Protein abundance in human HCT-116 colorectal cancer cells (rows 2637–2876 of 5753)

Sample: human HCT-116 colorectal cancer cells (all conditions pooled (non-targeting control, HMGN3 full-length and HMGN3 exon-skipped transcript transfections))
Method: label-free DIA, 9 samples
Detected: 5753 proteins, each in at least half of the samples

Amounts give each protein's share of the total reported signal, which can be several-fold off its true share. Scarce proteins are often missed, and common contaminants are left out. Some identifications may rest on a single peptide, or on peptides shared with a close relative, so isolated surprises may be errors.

FLOT1 (Flotillin-1): 48 ppm; RBM12B (RNA-binding protein 12B): 48 ppm; HMGCR (3-hydroxy-3-methylglutaryl-coenzyme A reductase): 48 ppm; CUL1 (Cullin-1): 48 ppm; ALDH1A3 (Retinaldehyde dehydrogenase 3): 48 ppm; PDPR (Pyruvate dehydrogenase phosphatase regulatory subunit, mitochondrial): 48 ppm; RPAP3 (RNA polymerase II-associated protein 3): 48 ppm; SPEN (Msx2-interacting protein): 48 ppm; UBE3A (Ubiquitin-protein ligase E3A): 48 ppm; GTF2A1 (Transcription initiation factor IIA subunit 1): 48 ppm, detected in 8 of 9; PPP1R18 (Phostensin): 48 ppm.
IAH1 (Isoamyl acetate-hydrolyzing esterase 1 homolog): 48 ppm; NLRP2 (NACHT, LRR and PYD domains-containing protein 2): 48 ppm; MAX (Protein max): 48 ppm; CLDN4 (Claudin-4): 48 ppm; SLCO4A1 (Solute carrier organic anion transporter family member 4A1): 48 ppm; HLTF (Helicase-like transcription factor): 48 ppm; APP (Amyloid-beta precursor protein): 48 ppm; CSNK2A2 (Casein kinase II subunit alpha'): 48 ppm; SLX9 (Ribosome biogenesis protein SLX9 homolog): 48 ppm; C9orf78 (Splicing factor C9orf78): 47 ppm; PHF6 (PHD finger protein 6): 47 ppm.
NRDC (Nardilysin): 47 ppm; KEAP1 (Kelch-like ECH-associated protein 1): 47 ppm; NFS1 (Cysteine desulfurase): 47 ppm; FASTKD2 (FAST kinase domain-containing protein 2, mitochondrial): 47 ppm; INTS12 (Integrator complex subunit 12): 47 ppm; NUP214 (Nuclear pore complex protein Nup214): 47 ppm; ENDOD1 (Endonuclease domain-containing 1 protein): 47 ppm; CDK12 (Cyclin-dependent kinase 12): 47 ppm; EARS2 (Nondiscriminating glutamyl-tRNA synthetase EARS2, mitochondrial): 47 ppm; RAB23 (Ras-related protein Rab-23): 47 ppm; FAR1 (Fatty acyl-CoA reductase 1): 47 ppm.
PPP1R7 (Protein phosphatase 1 regulatory subunit 7): 47 ppm; TBCC (Tubulin-specific chaperone C): 47 ppm; FUNDC2 (FUN14 domain-containing protein 2): 47 ppm; GNAQ (Guanine nucleotide-binding protein G(q) subunit alpha): 47 ppm; STRBP (Spermatid perinuclear RNA-binding protein): 47 ppm; MRPL50 (Large ribosomal subunit protein mL50): 47 ppm; FAM98B (Protein FAM98B): 47 ppm; GTF3C5 (General transcription factor 3C polypeptide 5): 47 ppm; MBD2 (Methyl-CpG-binding domain protein 2): 47 ppm; KCMF1 (E3 ubiquitin-protein ligase KCMF1): 47 ppm; MFGE8 (Lactadherin): 47 ppm.
ANAPC7 (Anaphase-promoting complex subunit 7): 47 ppm; TPP2 (Tripeptidyl-peptidase 2): 47 ppm; OSBPL11 (Oxysterol-binding protein-related protein 11): 47 ppm; CHMP3 (Charged multivesicular body protein 3): 47 ppm; KHDRBS3 (KH domain-containing, RNA-binding, signal transduction-associated protein 3): 47 ppm; CYFIP1 (Cytoplasmic FMR1-interacting protein 1): 47 ppm; ARL2 (ADP-ribosylation factor-like protein 2): 47 ppm; ZNF428 (Zinc finger protein 428): 47 ppm; SNX1 (Sorting nexin-1): 47 ppm; FAM76A (Protein FAM76A): 46 ppm; XPO7 (Exportin-7): 46 ppm.
RBBP5 (Retinoblastoma-binding protein 5): 46 ppm; DPP4 (Dipeptidyl peptidase 4): 46 ppm; CCNK (Cyclin-K): 46 ppm; TBC1D4 (TBC1 domain family member 4): 46 ppm; CRLF3 (Cytokine receptor-like factor 3): 46 ppm; SEC62 (Translocation protein SEC62): 46 ppm; REXO4 (RNA exonuclease 4): 46 ppm; KIF23 (Kinesin-like protein KIF23): 46 ppm; SHCBP1 (SHC SH2 domain-binding protein 1): 46 ppm; LYSMD2 (LysM and putative peptidoglycan-binding domain-containing protein 2): 46 ppm, detected in 7 of 9; MMGT1 (ER membrane protein complex subunit 5): 46 ppm.
POLR2D (DNA-directed RNA polymerase II subunit RPB4): 46 ppm, detected in 6 of 9; STEAP3 (Metalloreductase STEAP3): 46 ppm; DOHH (Deoxyhypusine hydroxylase): 46 ppm; GPATCH4 (G patch domain-containing protein 4): 46 ppm; RAC1 (Ras-related C3 botulinum toxin substrate 1): 46 ppm; NUDT3 (Diphosphoinositol polyphosphate phosphohydrolase 1): 46 ppm; SELENOH (Selenoprotein H): 46 ppm; TELO2 (Telomere length regulation protein TEL2 homolog): 46 ppm; MRPL55 (Large ribosomal subunit protein mL55): 46 ppm; DHX33 (ATP-dependent RNA helicase DHX33): 46 ppm; PNPLA6 (Patatin-like phospholipase domain-containing protein 6): 46 ppm.
SRPK1 (SRSF protein kinase 1): 46 ppm; YIPF3 (Protein YIPF3): 46 ppm; DDX51 (ATP-dependent RNA helicase DDX51): 46 ppm; USP36 (Ubiquitin carboxyl-terminal hydrolase 36): 46 ppm; ARHGEF16 (Rho guanine nucleotide exchange factor 16): 46 ppm; DPYSL3 (Dihydropyrimidinase-related protein 3): 46 ppm; RTCA (RNA 3'-terminal phosphate cyclase): 45 ppm; STAM (Signal transducing adapter molecule 1): 45 ppm; EXOSC7 (Exosome complex component RRP42): 45 ppm; MYH10 (Myosin-10): 45 ppm; C2orf49 (Ashwin): 45 ppm.
RIC8A (Chaperone Ric-8A): 45 ppm; DPEP1 (Dipeptidase 1): 45 ppm; C3 (Complement C3): 45 ppm, detected in 6 of 9; MEMO1 (Protein MEMO1): 45 ppm; CRTAP (Cartilage-associated protein): 45 ppm; PRSS2 (Trypsin-2): 45 ppm; GBF1 (Golgi-specific brefeldin A-resistance guanine nucleotide exchange factor 1): 45 ppm; GOLM2 (Protein GOLM2): 45 ppm; TPBG (Trophoblast glycoprotein): 45 ppm; TSNAX (Translin-associated protein X): 45 ppm; MICA (MHC class I polypeptide-related sequence A): 45 ppm.
ACYP1 (Acylphosphatase-1): 45 ppm; NTPCR (Cancer-related nucleoside-triphosphatase): 45 ppm; SCAMP1 (Secretory carrier-associated membrane protein 1): 45 ppm; ZNF638 (Zinc finger protein 638): 45 ppm; EXOSC1 (Exosome complex component CSL4): 45 ppm; ZC3H4 (Zinc finger CCCH domain-containing protein 4): 45 ppm; CDC37L1 (Hsp90 co-chaperone Cdc37-like 1): 45 ppm; METTL16 (RNA N(6)-adenosine-methyltransferase METTL16): 45 ppm; CSRP1 (Cysteine and glycine-rich protein 1): 45 ppm; TLE3 (Transducin-like enhancer protein 3): 45 ppm; PPP4R2 (Serine/threonine-protein phosphatase 4 regulatory subunit 2): 45 ppm.
RAB2B (Ras-related protein Rab-2B): 45 ppm; PRPF38B (Pre-mRNA-splicing factor 38B): 45 ppm; NAGA (Alpha-N-acetylgalactosaminidase): 45 ppm; PIK3C3 (Phosphatidylinositol 3-kinase catalytic subunit type 3): 45 ppm; GMEB1 (Glucocorticoid modulatory element-binding protein 1): 45 ppm; NDUFA12 (NADH dehydrogenase [ubiquinone] 1 alpha subcomplex subunit 12): 45 ppm; KIFC1 (Kinesin-like protein KIFC1): 45 ppm; RPUSD2 (Pseudouridylate synthase RPUSD2): 45 ppm; ADAM9 (Disintegrin and metalloproteinase domain-containing protein 9): 45 ppm; PARD6B (Partitioning defective 6 homolog beta): 45 ppm; ADD3 (Gamma-adducin): 45 ppm.
RAB11FIP1 (Rab11 family-interacting protein 1): 45 ppm; DARS2 (Aspartate--tRNA ligase, mitochondrial): 45 ppm; SFT2D2 (Vesicle transport protein SFT2B): 45 ppm; CUL4A (Cullin-4A): 44 ppm; SCAF8 (SR-related and CTD-associated factor 8): 44 ppm; SNX6 (Sorting nexin-6): 44 ppm; MTOR (Serine/threonine-protein kinase mTOR): 44 ppm; SENP3 (Sentrin-specific protease 3): 44 ppm; THOC2 (THO complex subunit 2): 44 ppm; GMPPB (Mannose-1-phosphate guanylyltransferase catalytic subunit beta): 44 ppm; MTIF2 (Translation initiation factor IF-2, mitochondrial): 44 ppm.
LSM12 (Protein LSM12): 44 ppm; INTS7 (Integrator complex subunit 7): 44 ppm; SDSL (Serine dehydratase-like): 44 ppm; NT5C (5'(3')-deoxyribonucleotidase, cytosolic type): 44 ppm; VCPIP1 (Deubiquitinating protein VCPIP1): 44 ppm; GPAT3 (Glycerol-3-phosphate acyltransferase 3): 44 ppm; PTK2 (Focal adhesion kinase 1): 44 ppm; WDHD1 (WD repeat and HMG-box DNA-binding protein 1): 44 ppm; TMA16 (Translation machinery-associated protein 16): 44 ppm; DRG2 (Developmentally-regulated GTP-binding protein 2): 44 ppm; NCS1 (Neuronal calcium sensor 1): 44 ppm.
NSMCE3 (Non-structural maintenance of chromosomes element 3 homolog): 44 ppm; PRKCD (Protein kinase C delta type): 44 ppm; MCRIP1 (Mapk-regulated corepressor-interacting protein 1): 44 ppm; YTHDC1 (YTH domain-containing protein 1): 44 ppm; TMEM201 (Transmembrane protein 201): 44 ppm, detected in 8 of 9; ADI1 (Acireductone dioxygenase): 44 ppm; DAXX (Death domain-associated protein 6): 44 ppm; DPH2 (2-(3-amino-3-carboxypropyl)histidine synthase subunit 2): 44 ppm; ABHD14B (Putative protein-lysine deacylase ABHD14B): 44 ppm; ZFAND1 (AN1-type zinc finger protein 1): 44 ppm; ATP6AP2 (Renin receptor): 44 ppm.
GAK (Cyclin-G-associated kinase): 44 ppm; RBM5 (RNA-binding protein 5): 43 ppm; SPRYD4 (SPRY domain-containing protein 4): 43 ppm; XRCC4 (DNA repair protein XRCC4): 43 ppm; P4HA2 (Prolyl 4-hydroxylase subunit alpha-2): 43 ppm; MRPL9 (Large ribosomal subunit protein bL9m): 43 ppm; CCDC134 (Coiled-coil domain-containing protein 134): 43 ppm; CDIPT (CDP-diacylglycerol--inositol 3-phosphatidyltransferase): 43 ppm; VSNL1 (Visinin-like protein 1): 43 ppm; COX7A2L (Cytochrome c oxidase subunit 7A2-like, mitochondrial): 43 ppm; WAC (WW domain-containing adapter protein with coiled-coil): 43 ppm.
LUC7L (Putative RNA-binding protein Luc7-like 1): 43 ppm; SLC12A7 (Solute carrier family 12 member 7): 43 ppm, detected in 8 of 9; SYPL1 (Synaptophysin-like protein 1): 43 ppm; ERICH5 (Glutamate-rich protein 5): 43 ppm; SWAP70 (Switch-associated protein 70): 43 ppm; PAXBP1 (PAX3- and PAX7-binding protein 1): 43 ppm; STK24 (Serine/threonine-protein kinase 24): 43 ppm; PPP5C (Serine/threonine-protein phosphatase 5): 43 ppm; SPTY2D1 (Protein SPT2 homolog): 43 ppm; TAP2 (Antigen peptide transporter 2): 43 ppm; WWC3 (Protein WWC3): 43 ppm.
TUBB4A (Tubulin beta-4A chain): 43 ppm; SEC24B (Protein transport protein Sec24B): 43 ppm; PPIL4 (Peptidyl-prolyl cis-trans isomerase-like 4): 43 ppm; ARL3 (ADP-ribosylation factor-like protein 3): 43 ppm; TTI1 (TELO2-interacting protein 1 homolog): 43 ppm; KRAS (GTPase KRas): 43 ppm, detected in 8 of 9; MED4 (Mediator of RNA polymerase II transcription subunit 4): 43 ppm; BCL2L1 (Bcl-2-like protein 1): 43 ppm, detected in 8 of 9; EIF2B2 (Translation initiation factor eIF2B subunit beta): 43 ppm; FRG1 (Protein FRG1): 43 ppm; GINS2 (DNA replication complex GINS protein PSF2): 43 ppm.
MBD3 (Methyl-CpG-binding domain protein 3): 43 ppm; RTF2 (Replication termination factor 2): 43 ppm; RECQL5 (ATP-dependent DNA helicase Q5): 43 ppm, detected in 8 of 9; PRIM2 (DNA primase large subunit): 43 ppm; PTPRF (Receptor-type tyrosine-protein phosphatase F): 43 ppm; CASK (Peripheral plasma membrane protein CASK): 42 ppm; ARHGEF12 (Rho guanine nucleotide exchange factor 12): 42 ppm; THOC3 (THO complex subunit 3): 42 ppm; CNOT10 (CCR4-NOT transcription complex subunit 10): 42 ppm; NCSTN (Nicastrin): 42 ppm; PDE6D (Retinal rod rhodopsin-sensitive cGMP 3',5'-cyclic phosphodiesterase subunit delta): 42 ppm.
SMAP (Small acidic protein): 42 ppm; MAPK14 (Mitogen-activated protein kinase 14): 42 ppm; FKBP15 (FK506-binding protein 15): 42 ppm; SYVN1 (E3 ubiquitin-protein ligase synoviolin): 42 ppm; LYRM7 (Complex III assembly factor LYRM7): 42 ppm; MAVS (Mitochondrial antiviral-signaling protein): 42 ppm; PRIM1 (DNA primase small subunit): 42 ppm; TAF2 (Transcription initiation factor TFIID subunit 2): 42 ppm; C7orf50: 42 ppm; ASCC3 (Activating signal cointegrator 1 complex subunit 3): 42 ppm; KPNA3 (Importin subunit alpha-4): 42 ppm.
CDK11B (Cyclin-dependent kinase 11B): 42 ppm; RABEPK (Rab9 effector protein with kelch motifs): 42 ppm; ERBIN (Erbin): 42 ppm; PICALM (Phosphatidylinositol-binding clathrin assembly protein): 42 ppm; HSF1 (Heat shock factor protein 1): 42 ppm; UBE2C (Ubiquitin-conjugating enzyme E2 C): 42 ppm; INTS2 (Integrator complex subunit 2): 42 ppm; FAM114A1 (Protein NOXP20): 42 ppm; GDF15 (Growth/differentiation factor 15): 42 ppm; CEP170 (Centrosomal protein of 170 kDa): 42 ppm; SRA1 (Steroid receptor RNA activator 1): 42 ppm.
STRIP1 (Striatin-interacting protein 1): 42 ppm; PKN2 (Serine/threonine-protein kinase N2): 42 ppm; CPT2 (Carnitine O-palmitoyltransferase 2, mitochondrial): 42 ppm; COG1 (Conserved oligomeric Golgi complex subunit 1): 42 ppm; C20orf27: 42 ppm, detected in 8 of 9; GNPNAT1 (Glucosamine 6-phosphate N-acetyltransferase): 41 ppm; MRM1 (rRNA methyltransferase 1, mitochondrial): 41 ppm; EIF4G3 (Eukaryotic translation initiation factor 4 gamma 3): 41 ppm; ARHGEF2 (Rho guanine nucleotide exchange factor 2): 41 ppm; CDKAL1 (Threonylcarbamoyladenosine tRNA methylthiotransferase): 41 ppm; TIMELESS (Protein timeless homolog): 41 ppm.
GNE (Bifunctional UDP-N-acetylglucosamine 2-epimerase/N-acetylmannosamine kinase): 41 ppm; SEPHS1 (Selenide, water dikinase 1): 41 ppm; NT5C3A (Cytosolic 5'-nucleotidase 3A): 41 ppm; MRPS35 (Small ribosomal subunit protein mS35): 41 ppm; KLC3 (Kinesin light chain 3): 41 ppm; COX7C (Cytochrome c oxidase subunit 7C, mitochondrial): 41 ppm; FAM8A1 (Protein FAM8A1): 41 ppm; CCNT1 (Cyclin-T1): 41 ppm; MRPS21 (Small ribosomal subunit protein bS21m): 41 ppm.